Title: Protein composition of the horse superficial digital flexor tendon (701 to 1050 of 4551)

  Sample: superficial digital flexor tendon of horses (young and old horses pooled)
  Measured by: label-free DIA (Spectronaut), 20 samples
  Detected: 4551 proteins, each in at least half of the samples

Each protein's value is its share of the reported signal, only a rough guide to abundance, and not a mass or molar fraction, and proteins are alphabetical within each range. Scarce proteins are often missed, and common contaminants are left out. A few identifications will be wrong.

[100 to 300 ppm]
  ADP-ribosylation factor 6 (ARF6) [F6PNU9]
  Dipeptidyl peptidase 1 (CTSC) [A0A3Q2LHV6]
  Cytochrome P450 family 27 subfamily A member 1 (CYP27A1) [F7DXD2]
  Interleukin enhancer binding factor 2 (ILF2) [A0A9L0SHV2]
  Neuroplastin (NPTN) [A0A3Q2KVZ1]

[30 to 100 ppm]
  Ig-like domain-containing protein (A0A3Q2H306)
  BAAT/Acyl-CoA thioester hydrolase C-terminal domain-containing protein (A0A3Q2HLK6)
  purine-nucleoside phosphorylase (A0A3Q2IDT4)
  Ig-like domain-containing protein (A0A3Q2L058)
  Keratin, type I cytoskeletal 19 (A0A3Q2L5E0)
  Acetyl-CoA acyltransferase 2 (ACAA2) [A0A3Q2HGP7]
  Medium-chain specific acyl-CoA dehydrogenase, mitochondrial (ACADM) [A0A3Q2HSC8]
  Alpha-centractin (ACTR1A) [F6QXY2]
  ADAMTS like 4 (ADAMTSL4) [A0A9L0T191]
  Adducin 1 (ADD1) [A0A3Q2H191]
  Adenylosuccinate synthetase isozyme 1 (ADSS1) [A0A3Q2GSI4]
  Agrin (AGRN) [A0A3Q2I311]
  Apoptosis inducing factor mitochondria associated 1 (AIFM1) [A0A5F5PMZ3]
  Aminoacyl tRNA synthetase complex interacting multifunctional protein 1 (AIMP1) [A0A9L0SAW2]
  peptidylprolyl isomerase (AIP) [A0A9L0T8I2]
  Adenylate kinase 2, mitochondrial (AK2) [A0A9L0T7A7]
  GTP:AMP phosphotransferase AK3, mitochondrial (AK3) [A0A5F5PR03]
  10-formyltetrahydrofolate dehydrogenase (ALDH1L1) [H9H007]
  Fructose-bisphosphate aldolase (ALDOC) [A0A3Q2LD29]
  Aly/REF export factor (ALYREF) [A0A3Q2GYN0]
  AP complex subunit beta (AP1B1) [A0A9L0TQP3]
  AP-2 complex subunit alpha (AP2A1) [F7DH20]
  Adipocyte plasma membrane-associated protein (APMAP) [F7CSZ7]
  Apolipoprotein D (APOD) [A0A9L0SZP4]
  Apolipoprotein E (APOE) [F6VBP9]
  Aquaporin-3 (AQP3) [F6TFP8]
  ADP-ribosylation factor (ARF4) [A0A9L0TB36]
  ADP ribosylation factor 5 (ARF5) [F7DH64]
  Arginine and glutamate rich 1 (ARGLU1) [F6QJW2]
  Rho GTPase activating protein 1 (ARHGAP1) [A0A9L0R1P2]
  Rho GDP dissociation inhibitor beta (ARHGDIB) [K9KB03]
  ADP-ribosylation factor-like protein 3 (ARL3) [A0A9L0SR03]
  ADP-ribosylation factor-like protein 8B (ARL8B) [F6RIG2]
  Arp2/3 complex 34 kDa subunit (ARPC2) [A0A3Q2I388]
  Arpin (ARPIN) [F6W2Q3]
  Beta-arrestin-1 (ARRB1) [A0A3Q2GWH7]
  Arylsulfatase A (ARSA) [F7CJW5]
  Sodium/potassium-transporting ATPase subunit beta (ATP1B1) [F6PN44]
  ATP synthase subunit gamma (ATP5F1C) [F6SJM8]
  ATP synthase subunit f, mitochondrial (ATP5MF) [F6TBB2]
  ATP synthase subunit O, mitochondrial (ATP5PO) [F6WLI6]
  Branched-chain-amino-acid aminotransferase (BCAT2) [A0A9L0R403]
  BPI fold containing family A member 2 (BPIFA2) [F7DU87]
  Complement C5 (C5) [A0A9L0RMF3]
  Carbonic anhydrase (CA5B) [A0A3Q2LE53]
  Calcium voltage-gated channel auxiliary subunit alpha2delta 1 (CACNA2D1) [A0A3Q2H0H3]
  Cullin-associated NEDD8-dissociated protein 1 (CAND1) [A0A9L0TIB6]
  F-actin-capping protein subunit alpha (CAPZA1) [F6WWW7]
  Calcium regulated heat stable protein 1 (CARHSP1) [A0A9L0SDF3]
  CCN family member 2 (CCN2) [F6X0K3]
  T-complex protein 1 subunit zeta (CCT6A) [F7CG77]
  Monocyte differentiation antigen CD14 (CD14) [Q9TTT3]
  Leukocyte surface antigen CD47 (CD47) [A0A3Q2H238]
  Ig-like domain-containing protein (CD58) [A0A9L0THG8]
  CD93 molecule (CD93) [A0A9L0R7T6]
  Cadherin-5 (CDH5) [F7AWA5]
  Charged multivesicular body protein 1B (CHMP1B) [A0A9L0RKV5]
  UMP-CMP kinase (CMPK1) [F7D3E3]
  Calponin (CNN1) [A0A9L0TJJ7]
  Calponin (CNN2) [A0A3Q2HEE5]
  Coenzyme A synthase (COASY) [F6VW73]
  Coronin (CORO1B) [F7CVF5]
  ADF-H domain-containing protein (COTL1) [A0A9L0RRM0]
  Copine 1 (CPNE1) [A0A9L0T4L5]
  Copine 3 (CPNE3) [A0A3Q2LMR5]
  Carboxypeptidase X, M14 family member 2 (CPXM2) [A0A9L0TDV3]
  Cysteine rich protein 1 (CRIP1) [A0A3Q2KSQ5]
  Adapter molecule crk (CRK) [F7BME5]
  Cystatin C (CST3) [A0A3Q2I5T2]
  Cystathionine gamma-lyase (CTH) [A0A9L0TA00]
  cathepsin X (CTSZ) [A0A3Q2GZB6]
  DAB adaptor protein 2 (DAB2) [A0A9L0RRQ4]
  Dystroglycan 1 (DAG1) [F6X9U4]
  Aspartate--tRNA ligase, cytoplasmic (DARS1) [F6WZB7]
  Drebrin 1 (DBN1) [A0A9L0SBP6]
  Drebrin like (DBNL) [A0A5F5PJ10]
  RNA helicase (DDX17) [A0A3Q2H9C5]
  RNA helicase (DDX3X) [A0A3Q2I5E1]
  DEK proto-onco (DEK) [A0A9L0T583]
  Dehydrogenase/reductase 7 (DHRS7) [F6ZYE1]
  Acetyltransferase component of pyruvate dehydrogenase complex (DLAT) [A0A9L0TBB9]
  Dihydrolipoyl dehydrogenase (DLD) [F6U3F1]
  DnaJ heat shock protein family (Hsp40) member B1 (DNAJB1) [A0A9L0R2C2]
  Dynamin-1-like protein (DNM1L) [A0A5F5PND8]
  dynamin GTPase (DNM2) [F6UGD6]
  Aspartyl aminopeptidase (DNPEP) [F6WT76]
  MHC class II DQ-beta chain (DQB) [A0A3Q2H789]
  MHC class II DR-beta chain (DRB) [A0A3Q2HW36]
  Dynein light intermediate chain (DYNC1LI2) [A0A3Q2I4J7]
  Dynein light chain (DYNLL2) [A0A9L0SKG8]
  Ethylmalonyl-CoA decarboxylase (ECHDC1) [A0A3Q2ICQ1]
  Enoyl-CoA delta isomerase 1 (ECI1) [A0A9L0T0L9]
  Eukaryotic translation elongation factor 2 (EEF2) [A0A9L0T0J4]
  EGF containing fibulin extracellular matrix protein 1 (EFEMP1) [F6PVG3]
  116 kDa U5 small nuclear ribonucleoprotein component (EFTUD2) [A0A9L0SGA7]
  EH domain containing 4 (EHD4) [F6SZJ2]
  Eukaryotic translation initiation factor 3 subunit A (EIF3A) [A0A9L0TM71]
  Eukaryotic translation initiation factor 3 subunit B (EIF3B) [A0A5F5PKC1]
  Eukaryotic translation initiation factor 3 subunit C (EIF3C) [F6Z4N9]
  Eukaryotic translation initiation factor 3 subunit F (EIF3F) [A0A3Q2HYU2]
  Eukaryotic translation initiation factor 3 subunit K (EIF3K) [A0A3Q2L7S7]
  Eukaryotic initiation factor 4A-III (EIF4A3) [A0A9L0RU62]
  Eukaryotic translation initiation factor 5A-1 (EIF5A) [A0A9L0TMN4]
  ELAV-like protein (ELAVL1) [A0A9L0SQX3]
  ER membrane protein complex subunit 3 (EMC3) [A0A9L0S9W8]
  Epithelial membrane protein 2 (EMP2) [F6YYQ3]
  Epithelial membrane protein 3 (EMP3) [A0A9L0R5R9]
  Endonuclease domain containing 1 (ENDOD1) [F6RVV9]
  phosphopyruvate hydratase (ENO2) [A0A3Q2IB37]
  Ectonucleotide pyrophosphatase/phosphodiesterase 1 (ENPP1) [A0A9L0T152]
  Mammalian ependymin-related protein 1 (EPDR1) [F6QBJ2]
  Epoxide hydrolase 1 (EPHX1) [A0A9L0TSG4]
  Enhancer of rudimentary homolog (ERH) [A0A9L0TQ11]
  ERO1-like protein alpha (ERO1A) [A0A9L0SI63]
  Endothelial cell adhesion molecule (ESAM) [F6Z8T7]
  Extended synaptotagmin 1 (ESYT1) [A0A9L0S221]
  Extended synaptotagmin 2 (ESYT2) [A0A3Q2H5M8]
  Electron transfer flavoprotein subunit alpha (ETFA) [A0A3Q2HZB8]
  Ezrin (EZR) [A0A3Q2HF85]
  Junctional adhesion molecule A (F11R) [F7B6C3]
  Large ribosomal subunit protein P1 (F6VQ14)
  Fatty acid-binding protein 5 (FABP5) [A0A5F5PY53]
  Fumarylacetoacetate hydrolase domain containing 2A (FAHD2A) [A0A5F5PJB5]
  Fibrillarin (FBL) [F6TIM4]
  Fibulin 5 (FBLN5) [A0A3Q2HNH8]
  Fumarate hydratase, mitochondrial (FH) [A0A9L0TAV2]
  Mitochondrial fission 1 protein (FIS1) [A0A3Q2H7N6]
  peptidylprolyl isomerase (FKBP1A) [F6RAT7]
  peptidylprolyl isomerase (FKBP3) [F6SLA3]
  Ferritin light chain (FTL) [P02791]
  Far upstream element binding protein 1 (FUBP1) [F6ZYU6]
  Alpha-L-fucosidase (FUCA1) [F6SS69]
  Glycine--tRNA ligase (GARS1) [F7CMB4]
  Trifunctional purine biosynthetic protein adenosine-3 (GART) [F6UW37]
  Rab GDP dissociation inhibitor (GDI1) [A0A3Q2HND7]
  Gamma-glutamyltransferase 5 (GGT5) [A0A9L0RLZ1]
  Golgi apparatus protein 1 (GLG1) [F6Z3Z4]
  mannose-1-phosphate guanylyltransferase (GMPPB) [F6VTV5]
  G protein subunit alpha 14 (GNA14) [F7E3R8]
  Guanine nucleotide-binding protein G(i) subunit alpha-1 (GNAI1) [F7C7W3]
  Guanine nucleotide-binding protein G(q) subunit alpha (GNAQ) [A0A3Q2IAY3]
  Glypican-1 (GPC1) [F7DRG2]
  Growth factor receptor bound protein 2 (GRB2) [A0A5F5PPE4]
  Glutathione reductase (GSR) [F7DTP2]
  Glutathione synthetase (GSS) [A0A9L0R6X7]
  H1.5 linker histone, cluster member (H1-5) [A0A9L0TDX4]
  Vigilin (HDLBP) [A0A3Q2LNE8]
  Heme-binding protein 1 (HEBP1) [A0A9L0RVR8]
  hexokinase (HK1) [A0A5F5PLX4]
  Histocompatibility minor 13 (HM13) [A0A3Q2KKI1]
  Non-histone chromosomal protein HMG-17 (HMGN2) [A0A9L0SFV2]
  Heteroous nuclear ribonucleoprotein H3 (HNRNPH3) [F7BZZ0]
  Heteroous nuclear ribonucleoprotein R (HNRNPR) [A0A3Q2LLQ0]
  Hypoxanthine phosphoribosyltransferase (HPRT1) [F6SZG4]
  Heat shock protein family A (Hsp70) member 12B (HSPA12B) [F6WFM8]
  Heat shock 70 kDa protein 4 (HSPA4) [F6YZJ4]
  Heat shock protein family B (small) member 6 (HSPB6) [A0A3Q2HPI8]
  Isocitrate dehydrogenase (IDH3A) [A0A9L0RT11]
  Isochorismatase domain-containing protein 1 (ISOC1) [F6QJ27]
  Integrin subunit alpha 3 (ITGA3) [F6W8D8]
  Integrin subunit alpha 6 (ITGA6) [A0A9L0SN34]
  Integrin subunit alpha 7 (ITGA7) [F7BE10]
  Integrin beta (ITGB5) [A0A3Q2IDN7]
  KN motif and ankyrin repeat domain-containing protein 2 (KANK2) [A0A3Q2L1H9]
  Karyopherin subunit beta 1 (KPNB1) [A0A9L0RDY1]
  IF rod domain-containing protein (KRT2) [F7BP93]
  Laminin subunit beta 1 (LAMB1) [A0A9L0TN67]
  Lamin B1 (LMNB1) [F6UCU8]
  Large ribosomal subunit protein uL22 (LOC100034005) [F7BAL2]
  Alcohol dehydrogenase E chain (LOC100034242) [P00327]
  Ig-like domain-containing protein (LOC100049798) [A0A3Q2I6K2]
  40S ribosomal protein S4 (LOC100053416) [F6X7U7]
  C4a anaphylatoxin (LOC100059239) [A0A9L0R7H5]
  Sushi domain-containing protein (LOC100060815) [A0A5F5PIA9]
  Alpha-2-macroglobulin (LOC100061656) [F6QAD8]
  Small ribosomal subunit protein eS17 (LOC100065786) [A0A9L0TKZ7]
  Solute carrier family 23 member 2 (LOC100067491) [A0A3Q2ICW3]
  Leucine rich repeat containing 59 (LRRC59) [F6QIV1]
  U6 snRNA-associated Sm-like protein LSm3 (LSM3) [A0A9L0T2N6]
  Lymphocyte specific protein 1 (LSP1) [A0A9L0SA76]
  Latent transforming growth factor beta binding protein 2 (LTBP2) [A0A9L0SIE1]
  Latexin (LXN) [A0A9L0SZA4]
  Microtubule actin crosslinking factor 1 (MACF1) [A0A3Q2I0L2]
  MacroH2A.1 histone (MACROH2A1) [A0A3Q2HWE7]
  Alpha-mannosidase (MAN2B1) [A0A3Q2L4I6]
  Myristoylated alanine-rich C-kinase substrate (MARCKS) [A0A3Q2I5K2]
  Matrilin 4 (MATN4) [F6SAI2]
  Matrin 3 (MATR3) [A0A3Q2H0Y6]
  Magnesium dependent phosphatase 1 (MDP1) [F7AA29]
  Microfibril associated protein 2 (MFAP2) [A0A9L0T4M4]
  Major facilitator superfamily domain containing 10 (MFSD10) [F6PLE7]
  Cytochrome c oxidase subunit 2 (MT-CO2) [P48660]
  S-methyl-5'-thioadenosine phosphorylase (MTAP) [F7C819]
  Unconventional myosin-Id (MYO1D) [A0A9L0RAJ5]
  Nucleosome assembly protein 1 like 1 (NAP1L1) [F7CC77]
  Nucleosome assembly protein 1 like 4 (NAP1L4) [A0A3Q2HV51]
  Protein NDRG1 (NDRG1) [A0A9L0S6M1]
  NADH-ubiquinone oxidoreductase 75 kDa subunit, mitochondrial (NDUFS1) [A0A9L0R454]
  NADH dehydrogenase [ubiquinone] iron-sulfur protein 8, mitochondrial (NDUFS8) [A0A9L0TR49]
  NOP58 ribonucleoprotein (NOP58) [A0A3Q2GTM2]
  small monomeric GTPase (NRAS) [A0A9L0TMI2]
  NSFL1 cofactor p47 (NSFL1C) [F7E2S8]
  Nuclear casein kinase and cyclin dependent kinase substrate 1 (NUCKS1) [A0A3Q2HS96]
  2-oxoglutarate dehydrogenase complex component E1 (OGDH) [A0A9L0RI99]
  Osteoclast-stimulating factor 1 (OSTF1) [F7BV78]
  3-oxoacid CoA-transferase (OXCT1) [A0A3Q2H1B7]
  non-specific serine/threonine protein kinase (PAK2) [F6W0E0]
  Poly [ADP-ribose] polymerase (PARP1) [A0A3Q2HCI1]
  Protein-L-isoaspartate(D-aspartate) O-methyltransferase (PCMT1) [A0A3Q2I233]
  PDGFA associated protein 1 (PDAP1) [A0A9L0RZI6]
  Programmed cell death protein 4 (PDCD4) [A0A9L0RRQ3]
  Programmed cell death 6 (PDCD6) [A0A9L0RZ59]
  PDZ and LIM domain 5 (PDLIM5) [A0A5F5PHG7]
  Pyridoxal kinase (PDXK) [A0A9L0T5A6]
  Prefoldin subunit 1 (PFDN1) [A0A9L0SHS8]
  Phosphoinositide phospholipase C (PLCD1) [A0A3Q2HRP7]
  Periostin (POSTN) [F6Y0G5]
  Serine/threonine-protein phosphatase (PPP1CA) [F6R8R0]
  Serine/threonine-protein phosphatase (PPP2CA) [A0A9L0STS1]
  Protein phosphatase 2 scaffold subunit Aalpha (PPP2R1A) [A0A9L0RXT9]
  Serine/threonine-protein phosphatase 2A 56 kDa regulatory subunit (PPP2R5D) [A0A9L0S711]
  Prolyl endopeptidase (PREP) [A0A9L0R1L6]
  cAMP-dependent protein kinase type I-alpha regulatory subunit (PRKAR1A) [A0A9L0RQE4]
  type I protein arginine methyltransferase (PRMT1) [A0A9L0RKB3]
  Pre-mRNA-processing factor 19 (PRPF19) [F7CE01]
  Proteasome 20S subunit alpha 6 (PSMA6) [A0A9L0SBR0]
  Proteasome subunit alpha type (PSMA7) [A0A9L0RYA4]
  Proteasome 20S subunit beta 1 (PSMB1) [F6YYB1]
  Proteasome subunit beta (PSMB6) [F6W2I4]
  Proteasome 26S subunit, ATPase 1 (PSMC1) [F6WJB5]
  26S proteasome regulatory subunit 8 (PSMC5) [A0A3Q2GWC1]
  Proteasome 26S subunit, ATPase 6 (PSMC6) [A0A3Q2HJT9]
  Proteasome 26S subunit, non-ATPase 14 (PSMD14) [A0A9L0TV28]
  26S proteasome non-ATPase regulatory subunit 4 (PSMD4) [A0A9L0SGU5]
  26S proteasome non-ATPase regulatory subunit 5 (PSMD5) [F7BBH3]
  Proteasome 26S subunit, non-ATPase 7 (PSMD7) [A0A9L0RGE7]
  Proteasome inhibitor PI31 subunit (PSMF1) [F6YY33]
  Polypyrimidine tract-binding protein 1 (PTBP1) [A0A9L0S312]
  Prostaglandin F2 receptor inhibitor (PTGFRN) [A0A3Q2H196]
  PTTG1 interacting protein (PTTG1IP) [A0A9L0SP47]
  Pentraxin 3 (PTX3) [A0A3Q2LN10]
  Major allergen Equ c 1 (Q95182)
  KH domain-containing RNA-binding protein QKI (QKI) [Q5W9D6]
  Glutaminyl-peptide cyclotransferase (QPCT) [F6W773]
  Ras-related protein Rab-14 (RAB14) [A0A3Q2I0E0]
  Ras-related protein Rab-18 (RAB18) [A0A3Q2KIZ6]
  Ras-related protein Rab-21 (RAB21) [F6ZED2]
  RAB2B, member RAS onco family (RAB2B) [F7AWD2]
  RAB5B, member RAS onco family (RAB5B) [A0A5F5Q1S9]
  RAB5C, member RAS onco family (RAB5C) [F6QLC6]
  UV excision repair protein RAD23 (RAD23B) [A0A9L0TKK1]
  RAS like proto-onco A (RALA) [F6Y3Z2]
  RB binding protein 4, chromatin remodeling factor (RBBP4) [A0A9L0TNA4]
  Histone-binding protein RBBP7 (RBBP7) [F7BX37]
  RNA binding motif protein 8A (RBM8A) [F6XEW8]
  Reticulocalbin 2 (RCN2) [A0A3Q2HWB7]
  Receptor expression-enhancing protein (REEP5) [A0A9L0RD83]
  60S ribosomal protein L13 (RPL13) [F6ZX61]
  Large ribosomal subunit protein eL14 (RPL14) [A0A3Q2I544]
  Large ribosomal subunit protein uL14 (RPL23) [A0A3Q2LDJ2]
  Large ribosomal subunit protein uL3 (RPL3) [F6UUX5]
  Large ribosomal subunit protein eL38 (RPL38) [A0A9L0RY69]
  Large ribosomal subunit protein uL4 (RPL4) [F6VX41]
  Large ribosomal subunit protein uL18 (RPL5) [A0A5K1VP18]
  60S ribosomal protein L7a (RPL7A) [F6UCB3]
  Large ribosomal subunit protein P2 (RPLP2) [H9GZL8]
  Dolichyl-diphosphooligosaccharide--protein glycosyltransferase subunit 2 (RPN2) [A0A3Q2HJG0]
  Ribosomal protein S10 (RPS10) [A0A9L0SJ19]
  Small ribosomal subunit protein uS15 (RPS13) [A0A9L0SKH3]
  Small ribosomal subunit protein uS5 (RPS2) [A0A5F5Q172]
  Small ribosomal subunit protein uS10 (RPS20) [F6RX11]
  Ribosomal protein S5 (RPS5) [A0A5F5PQJ7]
  Small ribosomal subunit protein uS4 (RPS9) [A0A9L0RA62]
  Ribosome binding protein 1 (RRBP1) [F7D6P8]
  Reticulon (RTN3) [A0A9L0SDJ3]
  Reticulon (RTN4) [F6VFB4]
  RuvB-like helicase (RUVBL2) [F6X277]
  Scaffold attachment factor B2 (SAFB2) [A0A3Q2HM27]
  GTP-binding protein SAR1a (SAR1A) [F7BD89]
  Ribosome maturation protein SBDS (SBDS) [F6VQ59]
  Secernin-2 (SCRN2) [F7BCV1]
  Succinate dehydrogenase [ubiquinone] iron-sulfur subunit, mitochondrial (SDHB) [F6TEX7]
  Protein SEC13 homolog (SEC13) [A0A9L0SUG2]
  Protein transport protein Sec31A (SEC31A) [F6Q3I9]
  Selenoprotein H (SELENOH) [A0A5F5PHP1]
  Septin-10 (SEPTIN10) [A0A9L0T5S2]
  Septin (SEPTIN2) [A0A9L0R6Y1]
  Septin 9 (SEPTIN9) [A0A3Q2I0C5]
  SERPINE1 mRNA binding protein 1 (SERBP1) [A0A9L0T4W1]
  Serpin family F member 2 (SERPINF2) [A0A9L0TER8]
  Splicing factor 3b subunit 2 (SF3B2) [A0A9L0RE13]
  SH3 domain-binding glutamic acid-rich-like protein 3 (SH3BGRL3) [A0A9L0S747]
  S-phase kinase-associated protein 1 (SKP1) [A0A9L0QZH7]
  Solute carrier family 25 member 24 (SLC25A24) [A0A5F5PG59]
  Solute carrier family 29 member 1 (SLC29A1) [A0A3Q2HRQ8]
  Staphylococcal nuclease domain-containing protein (SND1) [A0A3Q2H0Z4]
  Small nuclear ribonucleoprotein polypeptide A' (SNRPA1) [A0A9L0RB90]
  Small nuclear ribonucleoprotein-associated protein (SNRPB) [F6VEH6]
  Small nuclear ribonucleoprotein Sm D2 (SNRPD2) [F7CK08]
  Small nuclear ribonucleoprotein Sm D3 (SNRPD3) [A0A9L0SSG2]
  Sorting nexin-3 (SNX3) [F6VUD7]
  Sorting nexin 9 (SNX9) [A0A9L0SRS6]
  Sorbin and SH3 domain containing 1 (SORBS1) [A0A5F5Q3H8]
  Signal peptidase complex subunit 3 (SPCS3) [F7DUZ6]
  Secreted phosphoprotein 24 (SPP2) [F7DIX7]
  Sulfide quinone oxidoreductase (SQOR) [F6Y205]
  Small RNA binding exonuclease protection factor La (SSB) [A0A9L0S4G1]
  Translocon-associated protein subunit delta (SSR4) [A0A9L0RBT0]
  FACT complex subunit SSRP1 (SSRP1) [A0A9L0S683]
  Serine-threonine kinase receptor-associated protein (STRAP) [F6T5Q6]
  Syntaxin 4 (STX4) [F6ZGZ1]
  Succinate--CoA ligase (SUCLG1) [A0A9L0SYT1]
  Succinate--CoA ligase (SUCLG2) [A0A9L0SDR7]
  Switching B cell complex subunit SWAP70 (SWAP70) [A0A9L0S1X4]
  Synaptotagmin binding cytoplasmic RNA interacting protein (SYNCRIP) [A0A3Q2H857]
  Transgelin (TAGLN3) [F6ZBC3]
  Tubulin folding cofactor B (TBCB) [A0A9L0S381]
  T-complex protein 1 subunit alpha (TCP1) [A0A3Q2HLJ5]
  Trafficking from ER to golgi regulator (TFG) [A0A3Q2HNR5]
  Thymocyte nuclear protein 1 (THYN1) [A0A5F5PLE5]
  Transmembrane p24 trafficking protein 4 (TMED4) [F6YWV8]
  Transmembrane emp24 domain-containing protein 5 (TMED5) [F6XCR3]
  Transmembrane p24 trafficking protein 9 (TMED9) [F6VM62]
  Transmembrane protein 119 (TMEM119) [F7D7Y6]
  Transmembrane protein 97 (TMEM97) [A0A9L0RZI0]
  Thymosin beta-10 (TMSB10) [P63314]
  Thioredoxin related transmembrane protein 1 (TMX1) [A0A9L0T937]
  TNF receptor associated factor 2 (TRAF2) [F6Y0C1]
  Sulfurtransferase (TST) [F6ULU1]
  Tubulin beta chain (TUBB6) [F6XCF2]
  Elongation factor Tu (TUFM) [F7E244]
  Twinfilin actin binding protein 2 (TWF2) [A0A9L0SQ40]
  protein disulfide-isomerase (TXNDC5) [F7CZH3]
  UDP-N-acetylglucosamine pyrophosphorylase 1 like 1 (UAP1L1) [A0A3Q2GW03]
  Ubiquinol-cytochrome c reductase core protein 2 (UQCRC2) [A0A3Q2HD59]
  Cytochrome b-c1 complex subunit Rieske, mitochondrial (UQCRFS1) [F6QGE9]
  Vesicle-associated membrane protein-associated protein A (VAPA) [A0A3Q2H6V0]
  Voltage-dependent anion-selective channel protein 3 (VDAC3) [A0A3Q2LEJ5]
  VPS26, retromer complex component A (VPS26A) [A0A9L0TPG2]
  Vacuolar protein sorting-associated protein 35 (VPS35) [F6RC09]
  vesicle-fusing ATPase (VPS4B) [F7A7E6]
  von Willebrand factor (VWF) [A0A061DBP6]
  WW domain binding protein 2 (WBP2) [F7AXK1]
  Methylosome protein WDR77 (WDR77) [F7A4K0]
  NADH dehydrogenase [ubiquinone] 1 alpha subcomplex subunit 13 (YJEFN3) [A0A9L0SXE6]